# abhd16a – Bat5l protein, Danio rerio

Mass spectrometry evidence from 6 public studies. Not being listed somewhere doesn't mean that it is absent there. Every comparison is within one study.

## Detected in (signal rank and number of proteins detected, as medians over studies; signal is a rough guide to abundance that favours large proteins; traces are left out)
PAC2 cells; #1400 of 6400 (1 study)
sperm; #1400 of 4700 (1 study)
liver; #1900 of 5200 (1 study)
atrium; #2600 of 5300 (1 study)
ventricle; #2500 of 5000 (1 study)
larva; #3000 of 6000 (1 study)
larval trunk; #3200 of 6800 (1 study)